Central carbon metabolites after 18 h of LPS in wild-type mouse bone marrow-derived macrophages

Wild-type mouse bone marrow-derived macrophages were treated with lipopolysaccharide (LPS) for 18 h and compared with unstimulated cells. LPS signalling through TLR4 drives macrophages toward aerobic glycolysis. Metabolites of glycolysis, the pentose phosphate pathway and the TCA cycle were quantified by HILIC LC-MS.

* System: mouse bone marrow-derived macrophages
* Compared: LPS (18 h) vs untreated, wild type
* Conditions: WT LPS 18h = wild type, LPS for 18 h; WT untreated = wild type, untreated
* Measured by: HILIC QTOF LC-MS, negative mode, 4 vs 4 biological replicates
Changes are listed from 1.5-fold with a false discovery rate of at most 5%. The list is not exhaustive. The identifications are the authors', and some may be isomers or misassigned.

Of 18 compounds tested, 5 were higher and none lower in “WT LPS 18h” than in “WT untreated”.

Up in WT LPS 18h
metabolite	fold_change	replicates_agreeing
Phosphoenolpyruvic acid	34×	4/4
2-Phosphoglyceric acid or 3-Phosphoglyceric acid	4.4×	4/4
Sedoheptulose 7-phosphate	4.2×	4/4
Acetyl-CoA	3.1×	4/4
Hexose phosphate	2×	4/4

Phosphoenolpyruvate dominates the increases, about 30-fold, well above 3-phosphoglycerate and hexose phosphate. Sedoheptulose 7-phosphate and acetyl-CoA are also raised.